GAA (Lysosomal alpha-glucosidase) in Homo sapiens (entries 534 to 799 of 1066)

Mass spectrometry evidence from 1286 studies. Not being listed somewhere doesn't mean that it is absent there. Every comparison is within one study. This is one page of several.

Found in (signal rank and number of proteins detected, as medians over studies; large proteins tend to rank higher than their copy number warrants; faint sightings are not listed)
* DLD-1 cells: rank 2000 of 4600 (7 studies, 1400 to 3100)
* germinal vesicle oocytes: rank 2300 of 6000 (1 study)
* A549-ACE2 cells: rank 2300 of 5700 (3 studies, 1900 to 3000)
* LS1034 cells: rank 2700 of 7900 (1 study)
* NT2-D1 cells: rank 2100 of 4800 (1 study)
* A549-ACE2 cells (Homo sapiens with Severe acute respiratory syndrome-related coronavirus): rank 2300 of 5700 (1 study)
* MOLM-13 cells: rank 2100 of 4800 (4 studies, 1100 to 2500)
* DU145 cells: rank 2400 of 6200 (2 studies, 2100 to 2700)
* hTERT-BJ-5ta fibroblasts: rank 1500 of 2300 (1 study)
* Jurkat cells: rank 2600 of 7100 (10 studies, middle half 2200 to 3500)
* pluripotent stem cell-derived neurons: rank 2000 of 4100 (1 study)
* epidermal keratinocytes: rank 1600 of 2500 (2 studies, 750 to 2400)
* iPSC-derived cardioids: rank 2100 of 4600 (1 study)
* OKF6/TERT1 cells: rank 2000 of 4100 (1 study)
* A549 cells (Homo sapiens with Influenza B virus): rank 2300 of 5300 (1 study)
* BT12 cells: rank 1500 of 2400 (1 study)
* telencephalic organoids: rank 2400 of 5900 (1 study)
* frontal cortex: rank 2000 of 4100 (3 studies, 1900 to 2400)
* SKOV3-IP1 cells: rank 2500 of 6300 (1 study)
* diffuse intrinsic pontine glioma cells: rank 1600 of 2600 (1 study)
* A549 cells (Homo sapiens with Simian adenovirus Y25 with Severe acute respiratory syndrome coronavirus 2): rank 2600 of 6400 (1 study)
* MDA-MB-231 cells: rank 2500 of 6000 (16 studies, middle half 1400 to 2600)
* colorectal adenoma: rank 2300 of 5200 (2 studies, 2000 to 2600)
* LX-2 cells: rank 2700 of 7300 (2 studies, 2600 to 2900)
* BJ fibroblasts: rank 1600 of 2500 (1 study)
* anterior lens capsule: rank 2400 of 5500 (1 study)
* pancreatic tumor epithelium: rank 1800 of 3200 (1 study)
* HFE145 cells: rank 1600 of 2400 (1 study)
* colon submucosa/wall: rank 1800 of 3000 (1 study)
* SW1463 cells: rank 3000 of 8600 (1 study)
* MDA-MB-231-LM2 cells: rank 2400 of 5600 (1 study)
* NLF cells: rank 2000 of 3600 (1 study)
* PL45 cells: rank 1600 of 2500 (1 study)
* A375 cells: rank 2600 of 6000 (12 studies, middle half 1900 to 3100)
* N/TERT-1 keratinocytes: rank 2800 of 6900 (1 study)
* skin organoid epidermis: rank 2800 of 7100 (1 study)
* RPTEC/TERT1 cells: rank 1900 of 3300 (2 studies, 1600 to 2300)
* BT-20 cells: rank 2600 of 6000 (2 studies, 2200 to 3000)
* premotor cortex: rank 2000 of 3700 (1 study)
* HPAF-II cells: rank 1700 of 2700 (3 studies, 1200 to 2000)
* JJN-3 cells: rank 3100 of 8400 (1 study)
* UPMD2 cells: rank 1900 of 3200 (1 study)
* hippocampal graft (Homo sapiens with Mus musculus): rank 2900 of 7600 (1 study)
* Mono-Mac-6 cells: rank 2600 of 6000 (1 study)
* H9 embryonic stem cells: rank 2300 of 4600 (1 study)
* soleus muscle: rank 2300 of 4700 (2 studies, 1600 to 3100)
* RPMI-8226 cells: rank 2700 of 6200 (2 studies, 1800 to 3600)
* 1321N1 cells: rank 3500 of 11000 (1 study)
* olfactory bulb: rank 1900 of 3000 (2 studies, 1600 to 2100)
* medulla oblongata: rank 1900 of 2900 (1 study)
* T-REx-293 cells: rank 2900 of 7100 (2 studies, 2600 to 3300)
* SK-BR-3 cells: rank 2600 of 5700 (2 studies, 2100 to 3100)
* epithelial cells: rank 1900 of 2900 (1 study)
* memory T cells: rank 2600 of 5500 (1 study)
* Flp-In T-REx 293 cells: rank 3200 of 8300 (1 study)
* LUHMES cells: rank 2400 of 4700 (2 studies, 1100 to 3700)
* HEK293 Flp-In cells: rank 3200 of 8400 (1 study)
* Huh7 xenograft tumor (Homo sapiens with Mus musculus): rank 2300 of 4400 (1 study)
* CD3+ T cells: rank 2000 of 3100 (1 study)
* CD4+CCR6+ T cells: rank 2500 of 5000 (1 study)
* cerebral cortex: rank 2600 of 5500 (4 studies, 1200 to 3400)
* Panc 10.05 cells: rank 2600 of 5500 (1 study)
* osteosarcoma cells: rank 3000 of 7100 (1 study)
* OECM-1 cells: rank 2900 of 6700 (1 study)
* AGS cells: rank 2600 of 5300 (3 studies, 2100 to 2700)
* meninges: rank 2000 of 3100 (1 study)
* NIH:OVCAR-3 cells: rank 2500 of 4900 (1 study)
* vertebra: rank 2700 of 5700 (1 study)
* embryoid bodies: rank 3000 of 7200 (1 study)
* BeWo b30 cells: rank 2300 of 4000 (1 study)
* bone marrow mesenchymal stem cells: rank 2700 of 5500 (2 studies, 1300 to 4000)
* MM1 cells: rank 2900 of 6400 (2 studies, 1100 to 4700)
* AC16 cells: rank 2900 of 6500 (2 studies, 1600 to 4200)
* glioblastoma stem cells: rank 2000 of 2900 (2 studies, 1600 to 2400)
* LM2 cells: rank 3100 of 7100 (1 study)
* H1975 cells: rank 2000 of 3000 (1 study)
* HGEK-16 gingival keratinocytes (Homo sapiens with Aggregatibacter actinomycetemcomitans): rank 2100 of 3300 (1 study)
* Ishikawa cells: rank 2700 of 5400 (2 studies, 2300 to 3100)
* HPAC cells: rank 2900 of 6100 (1 study)
* giant cell tumor of bone cells: rank 3100 of 7000 (1 study)
* KM12L4a cells: rank 2800 of 5600 (1 study)
* KMS-34 cells: rank 2500 of 4700 (1 study)
* HEK293T cells (Homo sapiens with Severe acute respiratory syndrome coronavirus 2): rank 2700 of 5200 (1 study)
* 451Lu cells: rank 2300 of 4000 (1 study)
* MEG-01 cells: rank 3200 of 7300 (2 studies, 1300 to 5100)
* SK-MEL-2 cells: rank 3000 of 6600 (1 study)
* B cells: rank 2600 of 4900 (2 studies, 1600 to 3600)
* occipital cortex: rank 2300 of 3800 (1 study)
* HFFF-TERT fibroblasts (Homo sapiens with Human betaherpesvirus 5): rank 3200 of 7000 (2 studies, 2800 to 3600)
* HFFF2 cells: rank 3100 of 6700 (1 study)
* skull: rank 2500 of 4200 (2 studies, 1800 to 3200)
* SCaBER cells: rank 2800 of 5400 (1 study)
* cerebellum: rank 2300 of 3800 (1 study)
* HGEK-16 gingival keratinocytes (Homo sapiens with Aggregatibacter aphrophilus): rank 2200 of 3300 (1 study)
* KG-1 cells: rank 3000 of 6000 (1 study)
* Caco-2 cells (Homo sapiens with Severe acute respiratory syndrome coronavirus 2): rank 2800 of 5200 (3 studies, 2400 to 2800)
* ERα-CALUX cells: rank 2700 of 4700 (1 study)
* RC-K8 cells: rank 3400 of 7800 (1 study)
* HT-1080 cells: rank 3600 of 8500 (2 studies, 3200 to 4000)
* NB4 cells: rank 2700 of 4900 (2 studies, 1800 to 3700)
* KG-1a cells: rank 3000 of 6000 (1 study)
* OVCAR-8 cells: rank 3100 of 6300 (2 studies, 2600 to 3700)
* HaCaT cells: rank 3700 of 9000 (2 studies, 2900 to 4500)
* SK-MEL-28 cells: rank 4100 of 11000 (1 study)
* MM6 cells: rank 3100 of 5900 (1 study)
* T-ALL cells: rank 3400 of 7500 (1 study)
* K562 cells: rank 3300 of 7000 (5 studies, 2800 to 5000)
* iPSC-derived cardiomyocyte differentiation culture: rank 2700 of 4400 (1 study)
* H460 cells: rank 2800 of 4800 (2 studies, 2000 to 3500)
* MNT-1 cells: rank 3100 of 5800 (2 studies, 2100 to 4100)
* A1847 cells: rank 2700 of 4400 (1 study)
* ME-1 cells: rank 3100 of 5800 (1 study)
* HFFF2 cells (Homo sapiens with Human betaherpesvirus 5): rank 3400 of 6800 (1 study)
* HT-29 cells: rank 3900 of 9100 (3 studies, 2300 to 6100)
* naive T cells: rank 3100 of 5400 (1 study)
* temporal lobe: rank 2600 of 3800 (1 study)
* MUTZ-3 cells: rank 2700 of 4200 (1 study)
* GAMG cells: rank 3500 of 7000 (2 studies, 2200 to 4800)
* ChiPS4 cells: rank 2600 of 3900 (1 study)
* CD4+ T cells: rank 3700 of 7700 (2 studies, 3400 to 4000)
* hTERT RPE-1 cells: rank 3700 of 7800 (2 studies, 2700 to 4800)
* A375R cells: rank 3200 of 5600 (1 study)
* IGROV1 cells: rank 3100 of 5200 (1 study)
* RS4;11 cells: rank 3300 of 5800 (1 study)
* Flp-In 293 cells: rank 3800 of 7700 (1 study)
* renal proximal tubular epithelial cells: rank 3800 of 7500 (1 study)
* renal proximal tubular epithelial cells (Homo sapiens with BK polyomavirus): rank 3800 of 7500 (1 study)
* 143B cells: rank 3000 of 4500 (1 study)
* A2780 cells: rank 3800 of 7300 (3 studies, 2900 to 4000)
* mesangial cells: rank 3700 of 6800 (1 study)
* HCC1937 cells: rank 2800 of 4100 (1 study)
* KBM-7 cells: rank 3900 of 7500 (1 study)
* Burkitt lymphoma tumor: rank 3200 of 4900 (1 study)
* K029A cells: rank 3700 of 6300 (1 study)
* HAP1 cells: rank 3900 of 7100 (9 studies, middle half 3300 to 4400)
* 2-cell embryo: rank 3700 of 6100 (1 study)
* transplanted colon organoids: rank 3200 of 4700 (1 study)
* lymphoma cell lines: rank 4600 of 9100 (1 study)
* pelvis: rank 3600 of 5400 (1 study)
* pluripotent stem cells: rank 3600 of 5600 (1 study)
* PANC-1 cells: rank 4300 of 7800 (3 studies, 3500 to 4600)
* SK-MEL-147 cells: rank 4400 of 8000 (1 study)
* HL-60 cells: rank 3800 of 5700 (1 study)
* MCF10A cells: rank 4100 of 6800 (4 studies, 3500 to 4500)
* U-87 MG cells: rank 4300 of 7400 (3 studies, 1500 to 4800)
* HFFF-TERT fibroblasts (Homo sapiens with human cytomegalovirus): rank 4300 of 7300 (1 study)
* MFM223 and MDA-MB-231 cells: rank 4200 of 6900 (1 study)
* IMR-90 cells: rank 4400 of 7500 (1 study)
* NALM-6 cells: rank 4600 of 8100 (1 study)
* JHOC-5 cells: rank 4300 of 6900 (2 studies, 3200 to 5400)
* MelJuSo cells: rank 4300 of 6700 (1 study)
* SW1990 cells: rank 4500 of 7000 (1 study)
* fibroblasts (Homo sapiens with Murine respirovirus): rank 4600 of 7300 (1 study)
* ovarian clear cell carcinoma cells: rank 4300 of 6100 (1 study)
* urothelial cells (Homo sapiens with BK polyomavirus): rank 4700 of 7500 (1 study)
* urothelial cells: rank 4800 of 7500 (1 study)
* fibroblasts (Homo sapiens with human cytomegalovirus): rank 4600 of 6600 (1 study)

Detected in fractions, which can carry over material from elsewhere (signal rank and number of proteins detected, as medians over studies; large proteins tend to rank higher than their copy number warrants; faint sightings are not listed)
* HEK293T cells, lysosomes: rank 25 of 2700 (1 study)
* A549 cells, late endosomes (Homo sapiens with Influenza A virus): rank 42 of 7200 (1 study)
* MDA-MB-468 cells, culture medium: rank 110 of 2400 (1 study)
* nasal epithelial cells, mucus: rank 140 of 4000 (1 study)
* HCT116 cells, membranes: rank 140 of 3800 (1 study)
* HCC4018 cells, culture medium: rank 100 of 1500 (1 study)
* A549 cells, early endosomes (Homo sapiens with Influenza A virus): rank 270 of 7400 (1 study)
* IMR-90 cells, lysosomes: rank 110 of 1300 (1 study)
* urine, extracellular vesicles: rank 170 of 2200 (4 studies, 88 to 460)
* bronchial epithelial cells, mucus: rank 240 of 4000 (1 study)
* SH-SY5Y cells, mitochondria: rank 230 of 3000 (1 study)
* MIHA cells, extracellular vesicles: rank 180 of 1800 (1 study)
* HPDE H6c7 cells, culture medium: rank 99 of 510 (1 study)
* PANC-1 cells, culture medium: rank 160 of 1200 (1 study)
* metastatic melanoma tissue, extracellular vesicles: rank 380 of 6000 (1 study)
* bronchoalveolar lavage fluid, depleted of abundant proteins: rank 200 of 1700 (1 study)
* U2OS cells, mitochondria: rank 230 of 2100 (1 study)
* MIA PaCa-2 cells, culture medium: rank 260 of 2500 (3 studies, 63 to 360)
* Capan-2 cells, culture medium: rank 120 of 560 (1 study)
* RKO cells, culture medium: rank 260 of 2200 (1 study)
* engineered vascular tissue, soluble extract: rank 500 of 8100 (1 study)
* A549 cells, culture medium: rank 300 of 2900 (2 studies, 230 to 370)
* glioblastoma cells, culture medium: rank 270 of 2300 (1 study)
* HBEC34-KT cells, culture medium: rank 220 of 1400 (1 study)
* MDA-MB-231 cells, culture medium: rank 320 of 2800 (2 studies, 260 to 380)
* HepG2 cells, mitochondria: rank 250 of 1700 (1 study)
* bronchial epithelial cells, apical secretome: rank 140 of 500 (1 study)
* DiFi cells, extracellular nanoparticles: rank 240 of 1300 (1 study)
* NGP cells, plasma membrane: rank 490 of 5500 (1 study)
* LS1034 cells, culture medium: rank 550 of 5700 (1 study)
* iPSC-derived cortical neurons, insoluble fraction: rank 420 of 3200 (1 study)
* LNCaP cells, extracellular vesicles: rank 460 of 3800 (1 study)
* NCI-H358 tumoroids, extracellular matrix extract: rank 370 of 2500 (1 study)
* DiFi cells, supermeres: rank 250 of 1100 (2 studies, 180 to 310)
* Man-13 embryonic stem cells, culture medium: rank 360 of 2300 (1 study)
* hippocampus, lysis buffer extract: rank 500 of 4300 (1 study)
* breast cancer cell lines, culture medium: rank 300 of 1500 (1 study)
* liver, low-speed pellet: rank 480 of 3600 (1 study)
* MDA-MB-231 cells, extracellular vesicles: rank 350 of 1900 (1 study)
* myotubes, culture medium: rank 410 of 2500 (1 study)
* KM12L4a cells, culture medium: rank 440 of 2700 (1 study)
* Huh7 cells, polysomes (Homo sapiens with Dengue virus): rank 250 of 880 (1 study)
* MCF-7 cells, extracellular vesicles: rank 400 of 2100 (3 studies, 180 to 510)
* circulating angiogenic cells, culture medium: rank 300 of 1100 (1 study)
* U2OS cells, mitochondrial membranes: rank 540 of 3600 (1 study)
* NB-EBC1 cells, plasma membrane: rank 640 of 5000 (1 study)
* HEK293T cells, extracellular vesicles: rank 460 of 2500 (1 study)
* HCT116 cells, culture medium: rank 450 of 2400 (1 study)
* retina, lysis buffer extract: rank 620 of 4400 (1 study)
* retinal pigment epithelium, mitochondria-enriched fraction: rank 620 of 4100 (1 study)
* NCI-H2081 cells, culture medium: rank 360 of 1400 (1 study)
* AsPC-1 cells, culture medium: rank 370 of 1300 (1 study)
* cerebrospinal fluid, extracellular vesicles: rank 380 of 1300 (1 study)
* NBL-S cells, plasma membrane: rank 750 of 4800 (1 study)
* MCF7 cells, membrane and organelle fraction: rank 470 of 1800 (1 study)
* SK-N-BE(2)-C cells, plasma membrane: rank 800 of 4900 (1 study)
* iPSC-derived astrocytes, culture medium: rank 660 of 3100 (1 study)
* pancreatic ductal adenocarcinoma cells, secretome: rank 650 of 3100 (1 study)
* colorectal cancer organoids, culture medium: rank 720 of 3700 (1 study)
* liver, RIPA-soluble fraction: rank 570 of 2200 (1 study)
* skin, amyloid fibril extract: rank 530 of 1900 (1 study)
* foreskin fibroblasts, cytoplasm: rank 950 of 5900 (1 study)
* SK-N-AS cells, plasma membrane: rank 820 of 4400 (1 study)
* NLF cells, plasma membrane: rank 820 of 4300 (1 study)
* pancreatic cancer cell lines, culture medium: rank 680 of 2900 (2 studies, 310 to 1100)
* HEK293T cells, mitochondria: rank 670 of 2800 (1 study)
* PC-3 cells, extracellular vesicles: rank 760 of 3600 (1 study)
* SH-SY5Y cells, cell surface: rank 620 of 2300 (1 study)
* kidney organoids, cellular fraction: rank 850 of 4100 (1 study)
* engineered vascular tissue, ECM-enriched extract (guanidine): rank 1200 of 7800 (1 study)
* HCT116 cells, cytoplasm: rank 740 of 3000 (2 studies, 700 to 790)
* colorectal cancer cell lines, culture medium: rank 900 of 4100 (1 study)
* Kelly cells, plasma membrane: rank 850 of 3400 (1 study)
* hippocampus, RIPA buffer extract: rank 950 of 4200 (1 study)
* HEK293F cells, microsomes: rank 880 of 3500 (1 study)
* cancer-associated fibroblasts, culture medium: rank 950 of 4100 (1 study)
* HEK293F cells, cytoplasm: rank 1100 of 5700 (1 study)
* plasma cells, cell surface: rank 900 of 3500 (1 study)
* kidney organoids, extracellular matrix: rank 910 of 3500 (1 study)
* liver, microsomes: rank 970 of 3800 (1 study)
* angular gyrus, sarkosyl-insoluble fraction: rank 1400 of 7500 (1 study)
* HNSCC cell lines, culture medium: rank 890 of 3000 (1 study)
* HEK293 cells, mitochondria: rank 990 of 3400 (3 studies, 540 to 1300)
* SH-SY5Y cells, plasma membrane: rank 1200 of 4600 (1 study)
* PC-3 cells, membranes: rank 1200 of 4600 (1 study)
* retina, RIPA buffer extract: rank 1200 of 4600 (1 study)
* lung cancer cell lines, culture medium: rank 1200 of 4100 (1 study)
* neuroblastoma xenograft, plasma membrane: rank 1200 of 4400 (1 study)

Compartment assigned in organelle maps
* lysosome: U2OS cells, Flp-In 293 cells, MRC-5 cells, fibroblasts, HFFF2 cells, liver, SGBS adipocytes, SGBS preadipocytes, iNeurons, CFBE41o- cells, A549 cells

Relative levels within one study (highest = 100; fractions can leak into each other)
* biliary tract cancer cell lines 100, autonomic ganglia cancer cell lines 89, soft tissue cancer cell lines 84, prostate cancer cell lines 69, down to urinary tract cancer cells 21
* fractions of HEK293 cells: crude membranes 100, whole 23, cytosol 12, plasma membrane 3
* MDA-MB-157 cells 100, HCC1419 cells 96, T47D cells 95, MCF7 cells 86, down to CAL-51 cells 40
* SUM185PE cells 100, HCC2157 cells 74, MDA-MB-453 cells 54, MDA-MB-468 cells 50, down to BT-549 cells 33
* cortical neurons 100, neural progenitor cells 73, induced pluripotent stem cells 35
* hepatocytes 100, Kupffer cells 44, hepatic stellate cells 16, liver sinusoidal endothelial cells 7
* embryoid bodies 100, foreskin fibroblasts 69, induced pluripotent stem cells 45
* embryoid bodies 100, foreskin fibroblasts 77, embryonic stem cells 57
* embryoid bodies 100, foreskin fibroblasts 58, embryonic stem cells 44
* Kasumi-1 cells 100, OCI-AML3 cells 77, MM1 cells 70, THP-1 cells 50, down to SD-1 cells 1
* SK-MEL-3 cells 100, SH-4 cells 86, A375 cells 69, G-361 cells 39, down to SK-MEL-1 cells 9
* TT cells 100, KYSE-270 cells 72, SU.86.86 cells 39, COR-L24 cells 21
* SK-N-AS cells 100, HEK293T cells 23, Jurkat cells 23, CAL-33 cells 11
* HCT116 cells 100, HEK293T cells 59, U2OS cells 50, RPE1 cells 30
* HepG2 cells 100, Huh7 cells 42, HuH-1 cells 26, SNU-182 cells 23, down to HuH-6 cells 7
* MCF7 cells 100, A431 cells 47, NCI-H2030 cells 42, NCI-H1975 cells 33, down to K562 cells 2
* MIA PaCa-2 cells 100, Panc 10.05 cells 46, HPAC cells 42, PANC-1 cells 25, down to AsPC-1 cells 12
* HepG2 cells 100, MCF7 cells 95, LNCaP cells 84, RKO cells 30, down to K562 cells 5
* HepG2 cells 100, Huh7 cells 42, HuH-1 cells 26, SNU-182 cells 23, down to Huh-6 cells 7
* NCI-H1437 cells culture medium 100, NCI-H1975 cells culture medium 36, NCI-H23 cells culture medium 11